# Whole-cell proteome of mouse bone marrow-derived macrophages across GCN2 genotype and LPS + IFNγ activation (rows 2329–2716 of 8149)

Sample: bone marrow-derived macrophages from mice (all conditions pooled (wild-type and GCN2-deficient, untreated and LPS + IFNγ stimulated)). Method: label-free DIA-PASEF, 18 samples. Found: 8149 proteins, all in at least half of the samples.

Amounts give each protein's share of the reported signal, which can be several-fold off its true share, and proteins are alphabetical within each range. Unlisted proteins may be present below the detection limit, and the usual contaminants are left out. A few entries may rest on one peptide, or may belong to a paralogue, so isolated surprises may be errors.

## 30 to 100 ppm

| gene | protein |
| --- | --- |
| Aaas | Aladin |
| Abcd1 | ATP-binding cassette sub-family D member 1 |
| Abraxas2 | BRISC complex subunit Abraxas 2 |
| Acbd3 | Golgi resident protein GCP60 |
| Acyp1 | Acylphosphatase-1 |
| Add1 | Alpha-adducin |
| Adi1 | Acireductone dioxygenase |
| Adpgk | ADP-dependent glucokinase |
| Adsl | Adenylosuccinate lyase |
| Afg3l2 | Mitochondrial inner membrane m-AAA protease component AFG3L2 |
| Agfg1 | Arf-GAP domain and FG repeat-containing protein 1 |
| Agl | 4-alpha-glucanotransferase |
| Agps | Alkyldihydroxyacetonephosphate synthase, peroxisomal |
| Aida | Axin interactor, dorsalization-associated protein |
| Akt2 | RAC-beta serine/threonine-protein kinase |
| Aldh1b1 | Aldehyde dehydrogenase X, mitochondrial |
| Alg8 | Dolichyl pyrophosphate Glc1Man9GlcNAc2 alpha-1,3-glucosyltransferase |
| Amfr | E3 ubiquitin-protein ligase AMFR |
| Ap1g2 | AP-1 complex subunit gamma-like 2 |
| Apaf1 | Apoptotic protease-activating factor 1 |
| Arfgap1 | ADP-ribosylation factor GTPase-activating protein 1 |
| Arfgap2 | ADP-ribosylation factor GTPase-activating protein 2 |
| Arfip1 | Arfaptin-1 |
| Arhgap10 | Rho GTPase-activating protein 10 |
| Arhgap15 | Rho GTPase-activating protein 15 |
| Arih1 | E3 ubiquitin-protein ligase ARIH1 |
| Arl2 | ADP-ribosylation factor-like protein 2 |
| Armc8 | Armadillo repeat-containing protein 8 |
| Atad3a | ATPase family AAA domain-containing protein 3A |
| Atp5mj | ATP synthase F(0) complex subunit j, mitochondrial |
| Atp6ap2 | Renin receptor |
| Bag1 | BAG family molecular chaperone regulator 1 |
| Baiap2 | BAR/IMD domain-containing adapter protein 2 |
| Bid | BH3-interacting domain death agonist |
| Birc6 | Dual E2 ubiquitin-conjugating enzyme/E3 ubiquitin-protein ligase BIRC6 |
| Blnk | B-cell linker protein |
| Bola1 | BolA-like protein 1 |
| Brd2 | Bromodomain-containing protein 2 |
| Btk | Tyrosine-protein kinase BTK |
| Bud31 | Protein BUD31 homolog |
| Cab39l | Calcium-binding protein 39-like |
| Camk1 | Calcium/calmodulin-dependent protein kinase type 1 |
| Cc2d1b | Coiled-coil and C2 domain-containing protein 1B |
| Ccdc25 | Coiled-coil domain-containing protein 25 |
| Ccdc6 | Coiled-coil domain-containing protein 6 |
| Ccl5 | C-C motif chemokine 5 |
| Ccs | Copper chaperone for superoxide dismutase |
| Cd93 | Complement component C1q receptor |
| Cdipt | CDP-diacylglycerol--inositol 3-phosphatidyltransferase |
| Cdk2 | Cyclin-dependent kinase 2 |
| Cdk6 | Cyclin-dependent kinase 6 |
| Cers6 | Ceramide synthase 6 |
| Cert1 | Ceramide transfer protein |
| Chchd4 | Mitochondrial intermembrane space import and assembly protein 40 |
| Cherp | Calcium homeostasis endoplasmic reticulum protein |
| Ciao1 | Probable cytosolic iron-sulfur protein assembly protein CIAO1 |
| Clasp2 | CLIP-associating protein 2 |
| Clic5 | Chloride intracellular channel protein 5 |
| Cmas | N-acylneuraminate cytidylyltransferase |
| Cmtr1 | Cap-specific mRNA (nucleoside-2'-O-)-methyltransferase 1 |
| Cnn3 | Calponin-3 |
| Coa3 | Cytochrome c oxidase assembly factor 3 homolog, mitochondrial |
| Coasy | Bifunctional coenzyme A synthase |
| Cog7 | Conserved oligomeric Golgi complex subunit 7 |
| Commd7 | COMM domain-containing protein 7 |
| Comp | Cartilage oligomeric matrix protein |
| Comtd1 | Catechol O-methyltransferase domain-containing protein 1 |
| Cops8 | COP9 signalosome complex subunit 8 |
| Cpsf3 | Cleavage and polyadenylation specificity factor subunit 3 |
| Ctbp2 | C-terminal-binding protein 2 |
| Ctdspl2 | CTD small phosphatase-like protein 2 |
| Cttnbp2nl | CTTNBP2 N-terminal-like protein |
| Cul1 | Cullin-1 |
| Cul4b | Cullin-4B |
| Cybc1 | Cytochrome b-245 chaperone 1 |
| Cyp20a1 | Cytochrome P450 20A1 |
| Cyth2 | Cytohesin-2 |
| Czib | CXXC motif containing zinc binding protein |
| D17h6s53e | Uncharacterized protein C6orf47 homolog |
| Daxx | Death domain-associated protein 6 |
| Dcun1d1 | DCN1-like protein 1 |
| Ddx31 | ATP-dependent DNA helicase DDX31 |
| Ddx46 | Probable ATP-dependent RNA helicase DDX46 |
| Dis3 | Exosome complex exonuclease RRP44 |
| Dnaja3 | DnaJ homolog subfamily A member 3, mitochondrial |
| Dnajc10 | DnaJ homolog subfamily C member 10 |
| Dnajc2 | DnaJ homolog subfamily C member 2 |
| Dock7 | Dedicator of cytokinesis protein 7 |
| Dop1a | Protein DOP1A |
| Efl1 | Elongation factor-like GTPase 1 |
| Eif4g3 | Eukaryotic translation initiation factor 4 gamma 3 |
| Eif5b | Eukaryotic translation initiation factor 5B |
| Eipr1 | EARP and GARP complex-interacting protein 1 |
| Emc2 | ER membrane protein complex subunit 2 |
| Emc3 | ER membrane protein complex subunit 3 |
| Emc7 | Endoplasmic reticulum membrane protein complex subunit 7 |
| Emc8 | ER membrane protein complex subunit 8 |
| Entpd1 | Ectonucleoside triphosphate diphosphohydrolase 1 |
| Epb41l1 | Band 4.1-like protein 1 |
| Eras | GTPase ERas |
| Erbin | Erbin |
| Ergic1 | Endoplasmic reticulum-Golgi intermediate compartment protein 1 |
| Etfdh | Electron transfer flavoprotein-ubiquinone oxidoreductase, mitochondrial |
| Etv6 | Transcription factor ETV6 |
| Faf1 | FAS-associated factor 1 |
| Fam177a1 | Protein FAM177A1 |
| Fam3c | Protein FAM3C |
| Fam98b | Protein FAM98B |
| Fanci | Fanconi anemia group I protein homolog |
| Fbxo6 | F-box only protein 6 |
| Fes | Tyrosine-protein kinase Fes/Fps |
| Fhip2a | FHF complex subunit HOOK interacting protein 2A |
| Fip1l1 | Pre-mRNA 3'-end-processing factor FIP1 |
| Fis1 | Mitochondrial fission 1 protein |
| Flot1 | Flotillin-1 |
| Fnta | Protein farnesyltransferase/geranylgeranyltransferase type-1 subunit alpha |
| Ftsj3 | pre-rRNA 2'-O-ribose RNA methyltransferase FTSJ3 |
| Gak | Cyclin-G-associated kinase |
| Gale | UDP-glucose 4-epimerase |
| Galns | N-acetylgalactosamine-6-sulfatase |
| Galt | Galactose-1-phosphate uridylyltransferase |
| Gar1 | H/ACA ribonucleoprotein complex subunit 1 |
| Gatad2b | Transcriptional repressor p66-beta |
| Gbe1 | 1,4-alpha-glucan-branching enzyme |
| Gbp6 | Guanylate-binding protein 6 |
| Gga1 | ADP-ribosylation factor-binding protein GGA1 |
| Ghitm | Growth hormone-inducible transmembrane protein |
| Git1 | ARF GTPase-activating protein GIT1 |
| Glyr1 | Glyoxylate reductase 1 homolog |
| Gm20521 | Predicted gene 20521 |
| Gm21992 | Predicted gene 21992 |
| Gnpda2 | Glucosamine-6-phosphate deaminase 2 |
| Golga4 | Golgin subfamily A member 4 |
| Golph3 | Golgi phosphoprotein 3 |
| Gosr1 | Golgi SNAP receptor complex member 1 |
| Gpaa1 | GPI-anchor transamidase component GPAA1 |
| Gpkow | G-patch domain and KOW motifs-containing protein |
| Gtf2f1 | General transcription factor IIF subunit 1 |
| H2bc26/H2bu2 | Histone H2B type 3-B |
| Hat1 | Histone acetyltransferase type B catalytic subunit |
| Herc4 | Probable E3 ubiquitin-protein ligase HERC4 |
| Hikeshi | Protein Hikeshi |
| Hint2 | Adenosine 5'-monophosphoramidase HINT2 |
| Hnmt | Histamine N-methyltransferase |
| Hook3 | Protein Hook homolog 3 |
| Idua | Alpha-L-iduronidase |
| Ifi30 | Gamma-interferon-inducible lysosomal thiol reductase |
| Ift22 | Intraflagellar transport protein 22 homolog |
| Ik | Protein Red |
| Inpp4a | Phosphatidylinositol-3,4-bisphosphate 4-phosphatase |
| Iqsec1 | IQ motif and SEC7 domain-containing protein 1 |
| Irak4 | Interleukin-1 receptor-associated kinase 4 |
| Itga4 | Integrin alpha-4 |
| Kif2a | Kinesin-like protein KIF2A |
| Kifc3 | Kinesin-like protein KIFC3 |
| Klc2 | Kinesin light chain 2 |
| Lactb2 | Endoribonuclease LACTB2 |
| Lamtor5 | Ragulator complex protein LAMTOR5 |
| Lancl2 | LanC-like protein 2 |
| Larp7 | La-related protein 7 |
| Lcat | Phosphatidylcholine-sterol acyltransferase |
| Lclat1 | Lysocardiolipin acyltransferase 1 |
| Lgals8 | Galectin-8 |
| Lgmn | Legumain |
| Lilrb4a | Leukocyte immunoglobulin-like receptor subfamily B member 4A |
| Lrch1 | Leucine-rich repeat and calponin homology domain-containing protein 1 |
| Lrrc14 | Leucine-rich repeat-containing protein 14 |
| Lrrfip1 | Leucine-rich repeat flightless-interacting protein 1 |
| Lsm14a | Protein LSM14 homolog A |
| Lss | Lanosterol synthase |
| Luc7l | Putative RNA-binding protein Luc7-like 1 |
| Ly86 | Lymphocyte antigen 86 |
| Man2c1 | Alpha-mannosidase 2C1 |
| Mcl1 | Induced myeloid leukemia cell differentiation protein Mcl-1 homolog |
| Mcu | Calcium uniporter protein, mitochondrial |
| Mdp1 | Magnesium-dependent phosphatase 1 |
| Me2 | NAD-dependent malic enzyme, mitochondrial |
| Mfge8 | Lactadherin |
| Mgat1 | Alpha-1,3-mannosyl-glycoprotein 2-beta-N-acetylglucosaminyltransferase |
| Mgst1 | Microsomal glutathione S-transferase 1 |
| Mms19 | MMS19 nucleotide excision repair protein homolog |
| Mmut | Methylmalonyl-CoA mutase, mitochondrial |
| Mob2 | MOB kinase activator 2 |
| Mocos | Molybdenum cofactor sulfurase |
| Mov10 | Putative helicase MOV-10 |
| Mphosph6 | M-phase phosphoprotein 6 |
| Mrpl37 | Large ribosomal subunit protein mL37 |
| Mrpl38 | Large ribosomal subunit protein mL38 |
| Mrpl58 | Large ribosomal subunit protein mL62 |
| Mrps23 | Small ribosomal subunit protein mS23 |
| Mrps25 | Small ribosomal subunit protein mS25 |
| Mrto4 | mRNA turnover protein 4 homolog |
| Mthfsl | 5-formyltetrahydrofolate cyclo-ligase |
| Mtm1 | Myotubularin |
| Mtpap | Poly(A) RNA polymerase, mitochondrial |
| Mycbp | c-Myc-binding protein |
| Myef2 | Myelin expression factor 2 |
| Myo5a | Unconventional myosin-Va |
| Myo6 | Unconventional myosin-VI |
| Myo9b | Unconventional myosin-IXb |
| Naa10 | N-alpha-acetyltransferase 10 |
| Naa38 | N-alpha-acetyltransferase 38, NatC auxiliary subunit |
| Nagpa | N-acetylglucosamine-1-phosphodiester alpha-N-acetylglucosaminidase |
| Nat2 | Arylamine N-acetyltransferase 2 |
| Naxd | ATP-dependent (S)-NAD(P)H-hydrate dehydratase |
| Ncapg | Non-SMC condensin I complex, subunit G |
| Ndufa12 | NADH dehydrogenase [ubiquinone] 1 alpha subcomplex subunit 12 |
| Ndufb8 | NADH dehydrogenase [ubiquinone] 1 beta subcomplex subunit 8, mitochondrial |
| Ndufs6 | NADH dehydrogenase [ubiquinone] iron-sulfur protein 6, mitochondrial |
| Nek6 | Serine/threonine-protein kinase Nek6 |
| Nenf | Neudesin |
| Nfx1 | Transcriptional repressor NF-X1 |
| Nipsnap1 | Protein NipSnap homolog 1 |
| Nipsnap2 | Protein NipSnap homolog 2 |
| Nln | Neurolysin, mitochondrial |
| Nt5dc2 | 5'-nucleotidase domain-containing 2 |
| Nudcd2 | NudC domain-containing protein 2 |
| Nudt16l1 | Tudor-interacting repair regulator protein |
| Nup133 | Nuclear pore complex protein Nup133 |
| Nup155 | Nuclear pore complex protein Nup155 |
| Nup205 | Nucleoporin 205 |
| Nup214 | Nuclear pore complex protein Nup214 |
| Nup88 | Nuclear pore complex protein Nup88 |
| Nup98 | Nuclear pore complex protein Nup96 |
| Ogt | UDP-N-acetylglucosamine--peptide N-acetylglucosaminyltransferase 110 kDa subunit |
| Olfr1232 | Olfactory receptor |
| Os9 | Protein OS-9 |
| Osgep | Probable tRNA N6-adenosine threonylcarbamoyltransferase |
| Otulin | Ubiquitin thioesterase otulin |
| Ovca2 | Esterase OVCA2 |
| Oxr1 | Oxidation resistance protein 1 |
| P10404 | MLV-related proviral Env polyprotein |
| P2rx7 | P2X purinoceptor 7 |
| Pabpc4 | Polyadenylate-binding protein |
| Pacc1 | Proton-activated chloride channel |
| Pacs1 | Phosphofurin acidic cluster sorting protein 1 |
| Paf1 | RNA polymerase II-associated factor 1 homolog |
| Pals2 | Protein PALS2 |
| Pcbd2 | 4a-hydroxytetrahydrobiopterin dehydratase |
| Pde12 | 2',5'-phosphodiesterase 12 |
| Pdhx | Pyruvate dehydrogenase protein X component, mitochondrial |
| Pelp1 | Proline-, glutamic acid- and leucine-rich protein 1 |
| Pex14 | Peroxisomal membrane protein PEX14 |
| Pfkm | ATP-dependent 6-phosphofructokinase, muscle type |
| Pgam5 | Serine/threonine-protein phosphatase PGAM5, mitochondrial |
| Pgm2l1 | Glucose 1,6-bisphosphate synthase |
| Pgpep1 | Pyroglutamyl-peptidase 1 |
| Pi4ka | Phosphatidylinositol 4-kinase alpha |
| Pid1 | PTB-containing, cubilin and LRP1-interacting protein |
| Plaa | Phospholipase A-2-activating protein |
| Plcb3 | 1-phosphatidylinositol 4,5-bisphosphate phosphodiesterase beta-3 |
| Plod1 | Procollagen-lysine,2-oxoglutarate 5-dioxygenase 1 |
| Plscr1 | Phospholipid scramblase 1 |
| Pml | Protein PML |
| Pnkp | Bifunctional polynucleotide phosphatase/kinase |
| Poglut1 | Protein O-glucosyltransferase 1 |
| Postn | Periostin |
| Ppil1 | Peptidyl-prolyl cis-trans isomerase-like 1 |
| Ppp2r2d | Serine/threonine-protein phosphatase 2A 55 kDa regulatory subunit B delta isoform |
| Ppp5c | Serine/threonine-protein phosphatase 5 |
| Ppp6r1 | Serine/threonine-protein phosphatase 6 regulatory subunit 1 |
| Ppt2 | Lysosomal thioesterase PPT2 |
| Praf2 | PRA1 family protein 2 |
| Prpf3 | U4/U6 small nuclear ribonucleoprotein Prp3 |
| Prrc1 | Protein PRRC1 |
| Prxl2a | Peroxiredoxin-like 2A |
| Psip1 | PC4 and SFRS1-interacting protein |
| Psmb5 | Proteasome subunit beta type-5 |
| Psmd10 | 26S proteasome non-ATPase regulatory subunit 10 |
| Ptges | Prostaglandin E synthase |
| Ptpn12 | Tyrosine-protein phosphatase non-receptor type 12 |
| Pura | Transcriptional activator protein Pur-alpha |
| Purb | Transcriptional regulator protein Pur-beta |
| Pycr2 | Pyrroline-5-carboxylate reductase 2 |
| Qsox2 | Sulfhydryl oxidase 2 |
| Rab11fip1 | Rab11 family-interacting protein 1 |
| Rab29 | Ras-related protein Rab |
| Rab8a | Ras-related protein Rab-8A |
| Rabggta | Geranylgeranyl transferase type-2 subunit alpha |
| Raph1 | Ras association (RalGDS/AF-6) and pleckstrin homology domains 1 |
| Rassf2 | Ras association domain-containing protein 2 |
| Rdh11 | Retinol dehydrogenase 11 |
| Rela | Transcription factor p65 |
| Reps1 | RalBP1-associated Eps domain-containing protein 1 |
| Rer1 | Protein RER1 |
| Rfc2 | Replication factor C subunit 2 |
| Rfc3 | Replication factor C subunit 3 |
| Rgs10 | Regulator of G-protein signaling 10 |
| Rhoc | Rho-related GTP-binding protein RhoC |
| Riok3 | Serine/threonine-protein kinase RIO3 |
| Ripk3 | Receptor-interacting serine/threonine-protein kinase 3 |
| Rmdn3 | Regulator of microtubule dynamics protein 3 |
| Rnaseh2a | Ribonuclease H2 subunit A |
| Rnaseh2c | Ribonuclease H2 subunit C |
| Rnf126 | E3 ubiquitin-protein ligase RNF126 |
| Rock1 | Rho-associated protein kinase 1 |
| Rock2 | Rho-associated protein kinase 2 |
| Rpl22l1 | Ribosomal protein eL22-like 1 |
| Rps6ka1 | Ribosomal protein S6 kinase |
| Rras2 | Ras-related protein R-Ras2 |
| Rsl1d1 | Ribosomal L1 domain-containing protein 1 |
| Samd9l | Sterile alpha motif domain-containing protein 9-like |
| Scamp1 | Secretory carrier-associated membrane protein 1 |
| Sdf4 | 45 kDa calcium-binding protein |
| Sdhaf4 | Succinate dehydrogenase assembly factor 4, mitochondrial |
| Sec23a | Protein transport protein Sec23A |
| Sec63 | Translocation protein SEC63 homolog |
| Serpina10 | Protein Z-dependent protease inhibitor |
| Sgpp1 | Sphingosine-1-phosphate phosphatase 1 |
| Sik3 | Serine/threonine-protein kinase SIK3 |
| Slc23a2 | Solute carrier family 23 member 2 |
| Slc31a1 | High affinity copper uptake protein 1 |
| Smap2 | Stromal membrane-associated protein 2 |
| Smarcb1 | SWI/SNF-related matrix-associated actin-dependent regulator of chromatin subfamily B member 1 |
| Smc4 | Structural maintenance of chromosomes protein 4 |
| Smu1 | WD40 repeat-containing protein SMU1 |
| Snap29 | Synaptosomal-associated protein 29 |
| Sntb2 | Beta-2-syntrophin |
| Snx30 | Sorting nexin-30 |
| Spi1 | Transcription factor PU.1 |
| Spryd7 | SPRY domain-containing protein 7 |
| Sptlc2 | Serine palmitoyltransferase 2 |
| Srek1 | Splicing regulatory glutamine/lysine-rich protein 1 |
| Srp9 | Signal recognition particle 9 kDa protein |
| Srrm1 | Serine/arginine repetitive matrix protein 1 |
| Srxn1 | Sulfiredoxin-1 |
| Ssr1 | Translocon-associated protein subunit alpha |
| Stam2 | Signal transducing adapter molecule 2 |
| Stap1 | Signal-transducing adaptor protein 1 |
| Sting1 | Stimulator of interferon genes protein |
| Strn4 | Striatin-4 |
| Sumf2 | Inactive C-alpha-formylglycine-generating enzyme 2 |
| Surf6 | Surfeit locus protein 6 |
| Syap1 | Synapse-associated protein 1 |
| Syvn1 | E3 ubiquitin-protein ligase synoviolin |
| Taf6l | TAF6-like RNA polymerase II p300/CBP-associated factor-associated factor 65 kDa subunit 6L |
| Tbc1d22a | TBC1 domain family member 22A |
| Tbcc | Tubulin-folding cofactor C |
| Tbcd | Tubulin-specific chaperone D |
| Tbck | TBC domain-containing protein kinase-like protein |
| Tcof1 | Treacle protein |
| Tex264 | Testis-expressed protein 264 homolog |
| Thumpd1 | THUMP domain-containing protein 1 |
| Tifa | TRAF-interacting protein with FHA domain-containing protein A |
| Timm22 | Mitochondrial import inner membrane translocase subunit Tim22 |
| Timm8a1 | Mitochondrial import inner membrane translocase subunit Tim8 A |
| Tlr9 | Toll-like receptor 9 |
| Tmem104 | Transmembrane protein 104 |
| Tmem258 | Dolichyl-diphosphooligosaccharide--protein glycosyltransferase subunit TMEM258 |
| Tmx2 | Thioredoxin-related transmembrane protein 2 |
| Tnfaip3 | Tumor necrosis factor alpha-induced protein 3 |
| Tomm70 | Mitochondrial import receptor subunit TOM70 |
| Top2a | DNA topoisomerase 2-alpha |
| Tpk1 | Thiamine pyrophosphokinase 1 |
| Tpr | Nucleoprotein TPR |
| Tra2a | Transformer-2 protein homolog alpha |
| Trappc1 | Trafficking protein particle complex subunit 1 |
| Trappc12 | Trafficking protein particle complex subunit 12 |
| Trappc4 | Trafficking protein particle complex subunit 4 |
| Trappc6b | Trafficking protein particle complex subunit 6B |
| Trnt1 | CCA tRNA nucleotidyltransferase 1, mitochondrial |
| Tubb1 | Tubulin beta-1 chain |
| U2af1 | Splicing factor U2AF 35 kDa subunit |
| Ubfd1 | Ubiquitin domain-containing protein UBFD1 |
| Ubtf | Nucleolar transcription factor 1 |
| Ubxn7 | UBX domain-containing protein 7 |
| Ufsp2 | Ufm1-specific protease 2 |
| Unc45a | Protein unc-45 homolog A |
| Urod | Uroporphyrinogen decarboxylase |
| Usp18 | Ubl carboxyl-terminal hydrolase 18 |
| Usp25 | Ubiquitin carboxyl-terminal hydrolase 25 |
| Usp47 | Ubiquitin carboxyl-terminal hydrolase 47 |
| Utrn | Utrophin |
| Vamp7 | Vesicle-associated membrane protein 7 |
| Vipas39 | Spermatogenesis-defective protein 39 homolog |
| Vps51 | Vacuolar protein sorting-associated protein 51 homolog |
| Vrk2 | Serine/threonine-protein kinase VRK2 |
| Wac | WW domain-containing adapter protein with coiled-coil |
| Wdr26 | WD repeat-containing protein 26 |
| Wwp2 | NEDD4-like E3 ubiquitin-protein ligase WWP2 |
| Yipf1 | Protein YIPF1 |
| Yipf4 | Protein YIPF4 |
| Yme1l1 | ATP-dependent zinc metalloprotease YME1L1 |
| Zcchc8 | Zinc finger CCHC domain-containing protein 8 |
| Znf800 | Zinc finger protein 800 |
| Znfx1 | NFX1-type zinc finger-containing protein 1 |
| Zpr1 | Zinc finger protein ZPR1 |
| Zw10 | Centromere/kinetochore protein zw10 homolog |